Title: faah-3, Amidase domain-containing protein, Caenorhabditis elegans

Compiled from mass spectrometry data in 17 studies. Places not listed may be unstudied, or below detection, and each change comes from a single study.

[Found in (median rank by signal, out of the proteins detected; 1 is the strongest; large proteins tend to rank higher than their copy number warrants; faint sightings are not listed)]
• intestine: no. 960 of 2100 (1 study)
• young adult: no. 2400 of 5200 (2 studies, 1700 to 3000)
• whole body: no. 2900 of 5100 (3 studies, 2300 to 2900)
• whole organism: no. 2900 of 4700 (4 studies, 2100 to 3700)
• whole animal: no. 3300 of 5500 (2 studies, 2500 to 4100)

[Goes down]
• UV-B (60 mJ/cm2, 6 h) vs mock treatment [whole L1 larvae of Caenorhabditis elegans (wild type N2)]: 2.3× (n=5)
• UV-B (60 mJ/cm2, 6 h) vs mock treatment [whole L1 larvae of Caenorhabditis elegans lin-52(n771) mutants]: 2.2× (n=5)
• added Sip1 vs no added chaperone [insoluble fraction of lysate from non-synchronized hsp-17 deletion Caenorhabditis elegans heated at 37 °C]: 2× (n=4)
• adult day 12 vs adult day 2, both control RNAi [whole adult Caenorhabditis elegans worms fed E. coli HT115]: 3.2× (n=5)

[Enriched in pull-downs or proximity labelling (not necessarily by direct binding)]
• MSTR-1::TurboID pull-down vs wild-type N2 (no TurboID) [streptavidin pull-downs from L4-stage Caenorhabditis elegans worms grown on OP50 with biotin at 25 C]: quantified only in MSTR-1 TurboID (n=3)
• SUTU-7::TurboID pull-down vs rab-3 promoter TurboID control pull-down [streptavidin pull-downs from whole-worm lysates of Caenorhabditis elegans]: 710× (n=3)
• SUTU-7::TurboID pull-down vs SEC-61.B TurboID control [streptavidin pull-downs of biotinylated proteins from whole L4/young adult Caenorhabditis elegans MP3 strain]: 2.7× (n=3)
• SUTU-7::TurboID pull-down in maco-1 mutant vs SEC-61.B TurboID control [streptavidin pull-downs of biotinylated proteins from whole L4/young adult Caenorhabditis elegans MP3 strain]: 2.4× (n=3)

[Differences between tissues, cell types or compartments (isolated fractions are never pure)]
• gonad vs intestine, single-worm tissue [Caenorhabditis elegans]: quantified only in intestine, 1 worm (n=6)
• gonad vs intestine, tissue pooled from five worms [Caenorhabditis elegans]: quantified only in intestine, 5 worms (n=4)
• gonad vs intestine [Caenorhabditis elegans]: quantified only in intestine (n=3)